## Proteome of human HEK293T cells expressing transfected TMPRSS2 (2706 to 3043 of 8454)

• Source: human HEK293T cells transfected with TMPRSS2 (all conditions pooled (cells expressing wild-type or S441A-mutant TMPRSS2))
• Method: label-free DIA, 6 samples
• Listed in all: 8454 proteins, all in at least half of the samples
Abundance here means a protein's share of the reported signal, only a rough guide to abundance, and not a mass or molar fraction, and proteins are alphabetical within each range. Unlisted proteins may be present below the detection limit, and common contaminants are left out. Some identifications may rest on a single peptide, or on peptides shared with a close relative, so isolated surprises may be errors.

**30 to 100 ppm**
AAMP (Angio-associated migratory cell protein); ABT1 (Activator of basal transcription 1); ACP2 (Lysosomal acid phosphatase); ACTBL2 (Beta-actin-like protein 2); ADNP (Activity-dependent neuroprotector homeobox protein); AKAP8 (A-kinase anchor protein 8); ALDH1A2 (Retinal dehydrogenase 2); ALG11 (GDP-Man:Man(3)GlcNAc(2)-PP-Dol alpha-1,2-mannosyltransferase); ALKBH5 (RNA demethylase ALKBH5); ANAPC4 (Anaphase-promoting complex subunit 4); AP2S1 (AP-2 complex subunit sigma); APEX2 (DNA-(apurinic or apyrimidinic site) endonuclease 2); ARFGEF1 (Brefeldin A-inhibited guanine nucleotide-exchange protein 1); ARGLU1 (Arginine and glutamate-rich protein 1); ARHGAP1 (Rho GTPase-activating protein 1).
ARHGAP17 (Rho GTPase-activating protein 17); ASRGL1 (Isoaspartyl peptidase/L-asparaginase); ATAD2 (ATPase family AAA domain-containing protein 2); ATAD3B (ATPase family AAA domain-containing protein 3B); ATG5 (Autophagy protein 5); ATL2 (Atlastin-2); ATM (Serine-protein kinase ATM); ATP2B4 (Plasma membrane calcium-transporting ATPase 4); ATP6V0A2 (V-type proton ATPase 116 kDa subunit a 2); ATP6V1G1 (V-type proton ATPase subunit G 1); ATPAF2 (ATP synthase mitochondrial F1 complex assembly factor 2); ATXN2 (Ataxin-2); ATXN2L (Ataxin-2-like protein); ATXN3 (Ataxin-3); BAG4 (BAG family molecular chaperone regulator 4).
BASP1 (Brain acid soluble protein 1); BBX (HMG box transcription factor BBX); BCAS3 (BCAS3 microtubule associated cell migration factor); BCR (Breakpoint cluster region protein); BORCS6 (BLOC-1-related complex subunit 6); BROX (BRO1 domain-containing protein BROX); BTF3L4 (Transcription factor BTF3 homolog 4); BUD13 (BUD13 homolog); C12orf57 (Protein C10); C16orf87 (UPF0547 protein C16orf87); C17orf75 (Protein Njmu-R1); C1orf198 (Uncharacterized protein C1orf198); C2CD5 (C2 domain-containing protein 5); CASP6 (Caspase-6); CCDC12 (Coiled-coil domain-containing protein 12).
CCDC97 (Coiled-coil domain-containing protein 97); CCNT1 (Cyclin-T1); CD2AP (CD2-associated protein); CDC42BPB (Serine/threonine-protein kinase MRCK beta); CDC42EP4 (Cdc42 effector protein 4); CENPF (Centromere protein F); CHD2 (Chromodomain-helicase-DNA-binding protein 2); CHD8 (Chromodomain-helicase-DNA-binding protein 8); CHMP4B (Charged multivesicular body protein 4b); CHMP6 (Charged multivesicular body protein 6); CHORDC1 (Cysteine and histidine-rich domain-containing protein 1); CHURC1 (Protein Churchill); CLCC1 (Chloride channel CLIC-like protein 1); CLIP1 (CAP-Gly domain-containing linker protein 1); CNOT3 (CCR4-NOT transcription complex subunit 3).
COMMD3 (COMM domain-containing protein 3); COMMD5 (COMM domain-containing protein 5); COMT (Catechol O-methyltransferase); CORO1C (Coronin-1C); COX7C (Cytochrome c oxidase subunit 7C, mitochondrial); CREB1 (Cyclic AMP-responsive element-binding protein 1); CREBBP (CREB-binding protein); CSNK1D (Casein kinase I isoform delta); CSNK2B (Casein kinase II subunit beta); CYP20A1 (Cytochrome P450 20A1); DDX19A/DDX25 (ATP-dependent RNA helicase DDX19A); DDX28 (Probable ATP-dependent RNA helicase DDX28); DDX52 (Probable ATP-dependent RNA helicase DDX52); DDX55 (ATP-dependent RNA helicase DDX55); DDX59 (Probable ATP-dependent RNA helicase DDX59).
DHX36 (ATP-dependent DNA/RNA helicase DHX36); DMAC1 (Distal membrane-arm assembly complex protein 1); DNAAF10 (Dynein axonemal assembly factor 10); DNAAF5 (Dynein axonemal assembly factor 5); DNAJC11 (DnaJ homolog subfamily C member 11); DNAJC17 (DnaJ homolog subfamily C member 17); DSCC1 (Sister chromatid cohesion protein DCC1); DSP (Desmoplakin); DUS1L (tRNA-dihydrouridine(16/17) synthase [NAD(P)(+)]-like); EFL1 (Elongation factor-like GTPase 1); EHD4 (EH domain-containing protein 4); EHMT2 (Histone-lysine N-methyltransferase EHMT2); EIF4E2 (Eukaryotic translation initiation factor 4E type 2); ELAVL2 (ELAV-like protein 2); ELL (RNA polymerase II elongation factor ELL).
ELP2 (Elongator complex protein 2); EMC2 (ER membrane protein complex subunit 2); EMC4 (ER membrane protein complex subunit 4); ENPP1 (Ectonucleotide pyrophosphatase/phosphodiesterase family member 1); ERC1 (ELKS/Rab6-interacting/CAST family member 1); ESS2 (Splicing factor ESS-2 homolog); EXOC8 (Exocyst complex component 8); FABP5 (Fatty acid-binding protein 5); FADD (FAS-associated death domain protein); FAF2 (FAS-associated factor 2); FAM177A1 (Protein FAM177A1); FDX1 (Adrenodoxin, mitochondrial); FDX2 (Ferredoxin-2, mitochondrial); FKBP7 (Peptidyl-prolyl cis-trans isomerase FKBP7); FKBP8 (Peptidyl-prolyl cis-trans isomerase FKBP8).
FLNC (Filamin-C); FLYWCH2 (FLYWCH family member 2); FNDC3A (Fibronectin type-III domain-containing protein 3A); FOXC1 (Forkhead box protein C1); FUNDC2 (FUN14 domain-containing protein 2); GATAD2A (Transcriptional repressor p66-alpha); GATAD2B (Transcriptional repressor p66-beta); GBF1 (Golgi-specific brefeldin A-resistance guanine nucleotide exchange factor 1); GDPGP1 (GDP-D-glucose phosphorylase 1); GEMIN2 (Gem-associated protein 2); GEMIN6 (Gem-associated protein 6); GIPC1 (PDZ domain-containing protein GIPC1); GLDC (Glycine dehydrogenase (decarboxylating), mitochondrial); GMEB1 (Glucocorticoid modulatory element-binding protein 1); GOLPH3 (Golgi phosphoprotein 3).
GON4L (GON-4-like protein); GOT1 (Aspartate aminotransferase, cytoplasmic); GPC3 (Glypican-3); GSTZ1 (Maleylacetoacetate isomerase); GTF2B (Transcription initiation factor IIB); GTF2F1 (General transcription factor IIF subunit 1); GTPBP1 (GTP-binding protein 1); GTPBP10 (GTP-binding protein 10); GTSE1 (G2 and S phase-expressed protein 1); H2BC20P/H2BC19P (Putative histone H2B type 2-C); HARS2 (Histidine--tRNA ligase, mitochondrial); HDAC2 (Histone deacetylase 2); HEATR5A (HEAT repeat-containing protein 5A); HECTD1 (E3 ubiquitin-protein ligase HECTD1); HEXA (Beta-hexosaminidase subunit alpha).
HINT3 (Adenosine 5'-monophosphoramidase HINT3); HMGCS1 (Hydroxymethylglutaryl-CoA synthase, cytoplasmic); HMOX1 (Heme oxygenase 1); HPCAL1 (Hippocalcin-like protein 1); HSD17B7 (3-keto-steroid reductase/17-beta-hydroxysteroid dehydrogenase 7); HUS1 (Checkpoint protein HUS1); IAH1 (Isoamyl acetate-hydrolyzing esterase 1 homolog); IFT70A (Intraflagellar transport protein 70A); IGBP1 (Immunoglobulin-binding protein 1); IKBIP (Inhibitor of nuclear factor kappa-B kinase-interacting protein); ILK (Scaffold protein ILK); INPPL1 (Phosphatidylinositol 3,4,5-trisphosphate 5-phosphatase 2); IVNS1ABP (Influenza virus NS1A-binding protein); KMT2A (Histone-lysine N-methyltransferase 2A); KTI12 (Protein KTI12 homolog).
LACTB2 (Endoribonuclease LACTB2); LAMTOR2 (Ragulator complex protein LAMTOR2); LGALSL (Galectin-related protein); LGMN (Legumain); LIMA1 (LIM domain and actin-binding protein 1); LIMD1 (LIM domain-containing protein 1); LMAN1 (Protein ERGIC-53); LMAN2L (VIP36-like protein); LMCD1 (LIM and cysteine-rich domains protein 1); LPCAT1 (Lysophosphatidylcholine acyltransferase 1); LRCH2 (Leucine-rich repeat and calponin homology domain-containing protein 2); LSR (Lipolysis-stimulated lipoprotein receptor); LYN (Tyrosine-protein kinase Lyn); MAGT1 (Dolichyl-diphosphooligosaccharide--protein glycosyltransferase subunit MAGT1); MAIP1 (m-AAA protease-interacting protein 1, mitochondrial).
MAP1LC3B2/MAP1LC3B (Microtubule-associated protein 1 light chain 3 beta 2); MAP7D1 (MAP7 domain-containing protein 1); MAPK12 (Mitogen-activated protein kinase 12); MAPRE3 (Microtubule-associated protein RP/EB family member 3); MARK2 (Serine/threonine-protein kinase MARK2); MARS2 (Methionine--tRNA ligase, mitochondrial); MCAM (Cell surface glycoprotein MUC18); MED24 (Mediator of RNA polymerase II transcription subunit 24); METTL16 (RNA N(6)-adenosine-methyltransferase METTL16); MICAL3 ([F-actin]-monooxygenase MICAL3); MIEN1 (Migration and invasion enhancer 1); MLLT1 (Protein ENL); MOB3A (MOB kinase activator 3A); MOB4 (MOB-like protein phocein); MRPL40 (Large ribosomal subunit protein mL40).
MRPL58 (Large ribosomal subunit protein mL62); MRPL9 (Large ribosomal subunit protein bL9m); MRPS10 (Small ribosomal subunit protein uS10m); MTF2 (Metal-response element-binding transcription factor 2); MTM1 (Myotubularin); MTNAP1 (Mitochondrial nucleoid-associated protein 1); MTR (Methionine synthase); MTX1 (Metaxin-1); MYO1B (Unconventional myosin-Ib); MYO5A (Unconventional myosin-Va); NAA35 (N-alpha-acetyltransferase 35, NatC auxiliary subunit); NCK2 (Cytoplasmic protein NCK2); NDUFA3 (NADH dehydrogenase [ubiquinone] 1 alpha subcomplex subunit 3); NDUFAF1 (Complex I intermediate-associated protein 30, mitochondrial); NDUFB4 (NADH dehydrogenase [ubiquinone] 1 beta subcomplex subunit 4).
NELFA (Negative elongation factor A); NF1 (Neurofibromin); NGDN (Neuroguidin); NLRX1 (NLR family member X1); NRBP1 (Nuclear receptor-binding protein); NSD2 (Histone-lysine N-methyltransferase NSD2); NSUN5 (28S rRNA (cytosine-C(5))-methyltransferase); NUDT16 (U8 snoRNA-decapping enzyme); NUFIP2 (FMR1-interacting protein NUFIP2); NUMB (Protein numb homolog); NUP35 (Nucleoporin NUP35); OSBP (Oxysterol-binding protein 1); OTULIN (Ubiquitin thioesterase otulin); PAFAH1B2 (Platelet-activating factor acetylhydrolase IB subunit alpha2); PCCB (Propionyl-CoA carboxylase beta chain, mitochondrial).
PCM1 (Pericentriolar material 1 protein); PCNT (Pericentrin); PDCD2 (Programmed cell death protein 2); PDCD6 (Programmed cell death protein 6); PDP1 ([Pyruvate dehydrogenase [acetyl-transferring]]-phosphatase 1, mitochondrial); PEA15 (Astrocytic phosphoprotein PEA-15); PEX5 (Peroxisomal targeting signal 1 receptor); PIGS (GPI-anchor transamidase component PIGS); PIR (Pirin); PLGRKT (Plasminogen receptor (KT)); PLIN2 (Perilipin-2); PLPBP (Pyridoxal phosphate homeostasis protein); PNISR (Arginine/serine-rich protein PNISR); POLE2 (DNA polymerase epsilon subunit 2); PPM1B (Protein phosphatase 1B).
PRC1 (Protein regulator of cytokinesis 1); PRDX4 (Peroxiredoxin-4); PRKCD (Protein kinase C delta type); PRKRA (Interferon-inducible double-stranded RNA-dependent protein kinase activator A); PRPF31 (U4/U6 small nuclear ribonucleoprotein Prp31); PTGES2 (Prostaglandin E synthase 2); PTPMT1 (Phosphatidylglycerophosphatase and protein-tyrosine phosphatase 1); PTPN23 (Tyrosine-protein phosphatase non-receptor type 23); PWP1 (Periodic tryptophan protein 1 homolog); RAB3D (Ras-related protein Rab-3D); RAB3GAP2 (Rab3 GTPase-activating protein non-catalytic subunit); RAB5B (Ras-related protein Rab-5B); RABEP1 (Rab GTPase-binding effector protein 1); RABGEF1 (Rab5 GDP/GTP exchange factor); RABGGTA (Geranylgeranyl transferase type-2 subunit alpha).
RABL3 (Rab-like protein 3); RAP2C (Ras-related protein Rap-2c); RAVER2 (Ribonucleoprotein PTB-binding 2); RB1 (Retinoblastoma-associated protein); RBM17 (Splicing factor 45); RECQL (ATP-dependent DNA helicase Q1); REPS1 (RalBP1-associated Eps domain-containing protein 1); RETSAT (All-trans-retinol 13,14-reductase); REXO4 (RNA exonuclease 4); RIOK1 (Serine/threonine-protein kinase RIO1); RNF213 (E3 ubiquitin-protein ligase RNF213); RPS27 (Small ribosomal subunit protein eS27); RPS6KB2 (Ribosomal protein S6 kinase beta-2); SASS6 (Spindle assembly abnormal protein 6 homolog); SCAF1 (Splicing factor, arginine/serine-rich 19).
SCAF11 (Protein SCAF11); SCLY (Selenocysteine lyase); SCPEP1 (Retinoid-inducible serine carboxypeptidase); SDE2 (Splicing regulator SDE2); SEC11C (Signal peptidase complex catalytic subunit SEC11C); SEC24D (Protein transport protein Sec24D); SEH1L (Nucleoporin SEH1); SEPTIN8 (Septin-8); SETDB1 (Histone-lysine N-methyltransferase SETDB1); SH3GLB2 (Endophilin-B2); SLC16A1 (Monocarboxylate transporter 1); SLC30A9 (Proton-coupled zinc antiporter SLC30A9, mitochondrial); SLC35E1 (Solute carrier family 35 member E1); SLC4A1AP (Kanadaptin); SLC4A2 (Anion exchange protein 2).
SMARCD1 (SWI/SNF-related matrix-associated actin-dependent regulator of chromatin subfamily D member 1); SMNDC1 (Survival of motor neuron-related-splicing factor 30); SMUG1 (Single-strand selective monofunctional uracil DNA glycosylase); SPG7 (Mitochondrial inner membrane m-AAA protease component paraplegin); SRBD1 (S1 RNA-binding domain-containing protein 1); SRFBP1 (Serum response factor-binding protein 1); SRPRA (Signal recognition particle receptor subunit alpha); STAT3 (Signal transducer and activator of transcription 3); STK10 (Serine/threonine-protein kinase 10); STK3 (Serine/threonine-protein kinase 3); STK38 (Serine/threonine-protein kinase 38); STRIP1 (Striatin-interacting protein 1); STRN (Striatin); STXBP3 (Syntaxin-binding protein 3); SUGT1 (Protein SGT1 homolog).
SUPT3H (Transcription initiation protein SPT3 homolog); SWAP70 (Switch-associated protein 70); TADA2B (Transcriptional adapter 2-beta); TAF3 (Transcription initiation factor TFIID subunit 3); TAF7 (Transcription initiation factor TFIID subunit 7); TBC1D10B (TBC1 domain family member 10B); TBC1D9B (TBC1 domain family member 9B); TCP11L1 (T-complex protein 11-like protein 1); TFIP11 (Tuftelin-interacting protein 11); THEM4 (Acyl-coenzyme A thioesterase THEM4); TIMMDC1 (Complex I assembly factor TIMMDC1, mitochondrial); TMEM123 (Porimin); TMEM126B (Complex I assembly factor TMEM126B, mitochondrial); TNKS1BP1 (182 kDa tankyrase-1-binding protein); TRADD (Tumor necrosis factor receptor type 1-associated DEATH domain protein).
TRAPPC11 (Trafficking protein particle complex subunit 11); TRIM24 (Transcription intermediary factor 1-alpha); TRIM27 (Zinc finger protein RFP); TSC2 (Tuberin); TSFM (Elongation factor Ts, mitochondrial); TSG101 (Tumor susceptibility gene 101 protein); TTC28 (Tetratricopeptide repeat protein 28); TTC4 (Tetratricopeptide repeat protein 4); TTK (Dual specificity protein kinase TTK); TXLNG (Gamma-taxilin); U2AF1 (Splicing factor U2AF 35 kDa subunit); UBAP2 (Ubiquitin-associated protein 2); UBE2Q1 (Ubiquitin-conjugating enzyme E2 Q1); UBE3C (Ubiquitin-protein ligase E3C); UBTD2 (Ubiquitin domain-containing protein 2).
UCK2 (Uridine-cytidine kinase 2); UFSP2 (Ufm1-specific protease 2); USP19 (Ubiquitin carboxyl-terminal hydrolase 19); USP9Y (Ubiquitin carboxyl-terminal hydrolase 9Y); UTP25 (U3 small nucleolar RNA-associated protein 25 homolog); UXT (Protein UXT); VEZF1 (Vascular endothelial zinc finger 1); VPS18 (Vacuolar protein sorting-associated protein 18 homolog); VWA8 (von Willebrand factor A domain-containing protein 8); WAC (WW domain-containing adapter protein with coiled-coil); WAPL (Wings apart-like protein homolog); WBP2 (WW domain-binding protein 2); WDR46 (WD repeat-containing protein 46); XPO4 (Exportin-4); XRCC3 (DNA repair protein XRCC3).
YJU2 (Splicing factor YJU2); ZC3H13 (Zinc finger CCCH domain-containing protein 13); ZC3H18 (Zinc finger CCCH domain-containing protein 18); ZC3H7B (Zinc finger CCCH domain-containing protein 7B); ZNF638 (Zinc finger protein 638); ZNF687 (Zinc finger protein 687); ZNF777 (Zinc finger protein 777); ZWINT (Outer kinetochore KNL1 complex subunit ZWINT).